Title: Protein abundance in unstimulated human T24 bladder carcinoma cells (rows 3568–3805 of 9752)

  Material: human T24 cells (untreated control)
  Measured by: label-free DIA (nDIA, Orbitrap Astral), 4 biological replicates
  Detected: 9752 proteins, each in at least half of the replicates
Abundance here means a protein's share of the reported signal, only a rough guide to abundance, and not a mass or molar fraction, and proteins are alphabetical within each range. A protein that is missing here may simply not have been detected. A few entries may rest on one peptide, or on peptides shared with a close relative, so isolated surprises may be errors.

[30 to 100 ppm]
gene name	protein name
ABT1	Activator of basal transcription 1
ACADS	Short-chain specific acyl-CoA dehydrogenase, mitochondrial
ACOX1	Peroxisomal acyl-coenzyme A oxidase 1
ACTR1B	Beta-centractin
ADAM9	Disintegrin and metalloproteinase domain-containing protein 9
ADGRE5	Adhesion G protein-coupled receptor E5
ADO	2-aminoethanethiol dioxygenase
ANAPC1	Anaphase-promoting complex subunit 1
ANAPC4	Anaphase-promoting complex subunit 4
ANKRD28	Serine/threonine-protein phosphatase 6 regulatory ankyrin repeat subunit A
ANKS1A	Ankyrin repeat and SAM domain-containing protein 1A
AP1G2	AP-1 complex subunit gamma-like 2
APAF1	Apoptotic protease-activating factor 1
ARHGAP12	Rho GTPase-activating protein 12
ARHGEF10	Rho guanine nucleotide exchange factor 10
ARIH1	E3 ubiquitin-protein ligase ARIH1
ASCC1	Activating signal cointegrator 1 complex subunit 1
ATF1	Cyclic AMP-dependent transcription factor ATF-1
ATG4B	Cysteine protease ATG4B
ATRX	Transcriptional regulator ATRX
BAG5	BAG family molecular chaperone regulator 5
BLOC1S2	Biogenesis of lysosome-related organelles complex 1 subunit 2
BNIP1	Vesicle transport protein SEC20
CCZ1B/CCZ1	Vacuolar fusion protein CCZ1 homolog B
CD276	CD276 antigen
CD46	Membrane cofactor protein
CD58	Lymphocyte function-associated antigen 3
CD99L2	CD99 antigen-like protein 2
CDC34	Ubiquitin-conjugating enzyme E2 R1
CDC42BPA	Serine/threonine-protein kinase MRCK alpha
CEBPZ	CCAAT/enhancer-binding protein zeta
CHD1L	Chromodomain-helicase-DNA-binding protein 1-like
COG7	Conserved oligomeric Golgi complex subunit 7
COL6A1	Collagen alpha-1(VI) chain
CPT2	Carnitine O-palmitoyltransferase 2, mitochondrial
CRNKL1	Crooked neck-like protein 1
CROCC	Rootletin
CTNNBIP1	Beta-catenin-interacting protein 1
CYBA	Cytochrome b-245 light chain
DCAF8	DDB1- and CUL4-associated factor 8
DDX31	ATP-dependent DNA helicase DDX31
DHODH	Dihydroorotate dehydrogenase (quinone), mitochondrial
DNAAF10	Dynein axonemal assembly factor 10
DNAJC17	DnaJ homolog subfamily C member 17
DPP7	Dipeptidyl peptidase 2
DSP	Desmoplakin
DVL2	Segment polarity protein dishevelled homolog DVL-2
EEFSEC	Selenocysteine-specific elongation factor
ELMO2	Engulfment and cell motility protein 2
ENDOD1	Endonuclease domain-containing 1 protein
ERCC2	General transcription and DNA repair factor IIH helicase subunit XPD
ERGIC2	Endoplasmic reticulum-Golgi intermediate compartment protein 2
FAM83H	Protein FAM83H
FAM91A1	Protein FAM91A1
FARP1	FERM, ARHGEF and pleckstrin domain-containing protein 1
FDX1	Adrenodoxin, mitochondrial
FER1L4	Fer-1-like protein 4
FHOD1	FH1/FH2 domain-containing protein 1
FLAD1	FAD synthase
FMNL2	Formin-like protein 2
FNBP1	Formin-binding protein 1
FNTA	Protein farnesyltransferase/geranylgeranyltransferase type-1 subunit alpha
GABPA	GA-binding protein alpha chain
GALM	Galactose mutarotase
GINS3	DNA replication complex GINS protein PSF3
GLRX5	Glutaredoxin-related protein 5, mitochondrial
GNG5	Guanine nucleotide-binding protein G(I)/G(S)/G(O) subunit gamma-5
GNL2	Nucleolar GTP-binding protein 2
GOLGA5	Golgin subfamily A member 5
GOLM2	Protein GOLM2
GSTT2	Glutathione S-transferase theta-2
GTF2A1	Transcription initiation factor IIA subunit 1
GTF3C1	General transcription factor 3C polypeptide 1
GTF3C2	General transcription factor 3C polypeptide 2
GTF3C3	General transcription factor 3C polypeptide 3
HELZ2	3'-5' exoribonuclease HELZ2
HIKESHI	Protein Hikeshi
HMMR	Hyaluronan mediated motility receptor
HTATSF1	17S U2 SnRNP complex component HTATSF1
INPPL1	Phosphatidylinositol 3,4,5-trisphosphate 5-phosphatase 2
INTS3	Integrator complex subunit 3
IPO11	Importin-11
IRAK4	Interleukin-1 receptor-associated kinase 4
IRF2BP1	Interferon regulatory factor 2-binding protein 1
ISCA2	Iron-sulfur cluster assembly 2 homolog, mitochondrial
ITSN1	Intersectin-1
KEAP1	Kelch-like ECH-associated protein 1
KGD4	Alpha-ketoglutarate dehydrogenase component 4
KIF15	Kinesin-like protein KIF15
KIF1B	Kinesin-like protein KIF1B
KIF20A	Kinesin-like protein KIF20A
KRT17	Keratin, type I cytoskeletal 17
KRT80	Keratin, type II cytoskeletal 80
LCLAT1	Lysocardiolipin acyltransferase 1
LCMT1	Leucine carboxyl methyltransferase 1
LIX1L	LIX1-like protein
LPCAT3	Lysophospholipid acyltransferase 5
LPXN	Leupaxin
LYPLAL1	Lysophospholipase-like protein 1
MACROD1	ADP-ribose glycohydrolase MACROD1
MAD1L1	Mitotic spindle assembly checkpoint protein MAD1
MAP4K5	Mitogen-activated protein kinase kinase kinase kinase 5
MDC1	Mediator of DNA damage checkpoint protein 1
MDP1	Magnesium-dependent phosphatase 1
MED12	Mediator of RNA polymerase II transcription subunit 12
MED23	Mediator of RNA polymerase II transcription subunit 23
MED24	Mediator of RNA polymerase II transcription subunit 24
MEN1	Menin
MFN1	Mitofusin-1
MIA3	Transport and Golgi organization protein 1 homolog
MICAL1	[F-actin]-monooxygenase MICAL1
MLH1	DNA mismatch repair protein Mlh1
MLKL	Mixed lineage kinase domain-like protein
MOB2	MOB kinase activator 2
MORC2	ATPase MORC2
MRC2	C-type mannose receptor 2
MRPL28	Large ribosomal subunit protein bL28m
MRPL44	Large ribosomal subunit protein mL44
MRPS12	Small ribosomal subunit protein uS12m
MSH3	DNA mismatch repair protein Msh3
NAXD	ATP-dependent (S)-NAD(P)H-hydrate dehydratase
NEDD4	E3 ubiquitin-protein ligase NEDD4
NF1	Neurofibromin
NFKBIA	NF-kappa-B inhibitor alpha
NHSL3	NHS-like protein 3
NOL4L	Nucleolar protein 4-like
NOL9	Polynucleotide 5'-hydroxyl-kinase NOL9
NR2F2	COUP transcription factor 2
NSUN5	28S rRNA (cytosine-C(5))-methyltransferase
NUBP1	Cytosolic Fe-S cluster assembly factor NUBP1
NUCKS1	Nuclear ubiquitous casein and cyclin-dependent kinase substrate 1
NUDCD3	NudC domain-containing protein 3
NUDT4	Diphosphoinositol polyphosphate phosphohydrolase 2
NUSAP1	Nucleolar and spindle-associated protein 1
ORC2	Origin recognition complex subunit 2
ORC4	Origin recognition complex subunit 4
ORMDL1	ORM1-like protein 1
OSBPL8	Oxysterol-binding protein-related protein 8
P3H4	Endoplasmic reticulum protein SC65
P4HA2	Prolyl 4-hydroxylase subunit alpha-2
PCCA	Propionyl-CoA carboxylase alpha chain, mitochondrial
PDCL	Phosducin-like protein
PDLIM2	PDZ and LIM domain protein 2
PEX11B	Peroxisomal membrane protein 11B
PHF23	PHD finger protein 23
PHIP	PH-interacting protein
PIP4K2C	Phosphatidylinositol 5-phosphate 4-kinase type-2 gamma
PIP4P1	Type 1 phosphatidylinositol 4,5-bisphosphate 4-phosphatase
PLK1	Serine/threonine-protein kinase PLK1
PNO1	RNA-binding protein PNO1
POGLUT2	Protein O-glucosyltransferase 2
POLR1A	DNA-directed RNA polymerase I subunit RPA1
POP4	Ribonuclease P protein subunit p29
PPIC	Peptidyl-prolyl cis-trans isomerase C
PPIF	Peptidyl-prolyl cis-trans isomerase F, mitochondrial
PRKCA	Protein kinase C alpha type
PRKCI	Protein kinase C iota type
PSME4	Proteasome activator complex subunit 4
PSMG3	Proteasome assembly chaperone 3
PTER	N-acetyltaurine hydrolase
PTPN2	Tyrosine-protein phosphatase non-receptor type 2
QRICH1	Transcriptional regulator QRICH1
QTRT2	Queuine tRNA-ribosyltransferase accessory subunit 2
RAB43	Ras-related protein Rab-43
RANBP10	Ran-binding protein 10
RANGRF	Ran guanine nucleotide release factor
RAP2A	Ras-related protein Rap-2a
RARS2	Probable arginine--tRNA ligase, mitochondrial
RBM15	RNA-binding protein 15
RBM19	Probable RNA-binding protein 19
RBM5	RNA-binding protein 5
RFT1	Man(5)GlcNAc(2)-PP-dolichol translocation protein RFT1
RIGI	Antiviral innate immune response receptor RIG-I
RIOX1	Ribosomal oxygenase 1
RNASEH2C	Ribonuclease H2 subunit C
RNF126	E3 ubiquitin-protein ligase RNF126
RNF185	E3 ubiquitin-protein ligase RNF185
RPP38	Ribonuclease P protein subunit p38
RPS6KA1	Ribosomal protein S6 kinase alpha-1
RPS6KA4	Ribosomal protein S6 kinase alpha-4
RSF1	Remodeling and spacing factor 1
RWDD1	RWD domain-containing protein 1
SARS2	Serine--tRNA ligase, mitochondrial
SBNO1	Protein strawberry notch homolog 1
SCRN2	Secernin-2
SETD3	Actin-histidine N-methyltransferase
SETD7	Histone-lysine N-methyltransferase SETD7
SH2D4A	SH2 domain-containing protein 4A
SHOC2	Leucine-rich repeat protein SHOC-2
SLFN11	Schlafen family member 11
SNX29	Sorting nexin-29
SNX32	Sorting nexin-32
SRA1	Steroid receptor RNA activator 1
STAMBP	STAM-binding protein
STAT2	Signal transducer and activator of transcription 2
STRN4	Striatin-4
SUN1	SUN domain-containing protein 1
SVIL	Supervillin
TACC2	Transforming acidic coiled-coil-containing protein 2
TBC1D2	TBC1 domain family member 2A
TBPL1	TATA box-binding protein-like 1
TERF2	Telomeric repeat-binding factor 2
TFB2M	Dimethyladenosine transferase 2, mitochondrial
TMEM165	Putative divalent cation/proton antiporter TMEM165
TMEM205	Transmembrane protein 205
TNFAIP2	Tumor necrosis factor alpha-induced protein 2
TRADD	Tumor necrosis factor receptor type 1-associated DEATH domain protein
TRIAP1	TP53-regulated inhibitor of apoptosis 1
TRIM56	E3 ubiquitin-protein ligase TRIM56
TRIO	Triple functional domain protein
TUBAL3	Tubulin alpha chain-like 3
UBE2H	Ubiquitin-conjugating enzyme E2 H
UBXN6	UBX domain-containing protein 6
UQCC2	Ubiquinol-cytochrome c reductase complex assembly factor 2
URB1	Nucleolar pre-ribosomal-associated protein 1
USP19	Ubiquitin carboxyl-terminal hydrolase 19
UTP25	U3 small nucleolar RNA-associated protein 25 homolog
UTP3	Something about silencing protein 10
VPS11	Vacuolar protein sorting-associated protein 11 homolog
VPS13A	Intermembrane lipid transfer protein VPS13A
VPS26C	Vacuolar protein sorting-associated protein 26C
VPS33A	Vacuolar protein sorting-associated protein 33A
VPS36	Vacuolar protein-sorting-associated protein 36
VPS51	Vacuolar protein sorting-associated protein 51 homolog
VTI1B	Vesicle transport through interaction with t-SNAREs homolog 1B
WAC	WW domain-containing adapter protein with coiled-coil
WASHC2A	WASH complex subunit 2A
WDFY1	WD repeat and FYVE domain-containing protein 1
WDR13	WD repeat-containing protein 13
XAB2	Pre-mRNA-splicing factor SYF1
YRDC	Threonylcarbamoyl-AMP synthase
ZC2HC1A	Zinc finger C2HC domain-containing protein 1A
ZC3H4	Zinc finger CCCH domain-containing protein 4
ZMIZ2	Zinc finger MIZ domain-containing protein 2
ZNF346	Zinc finger protein 346
ZNF598	E3 ubiquitin-protein ligase ZNF598
ZNRD2	Protein ZNRD2
ZWILCH	Protein zwilch homolog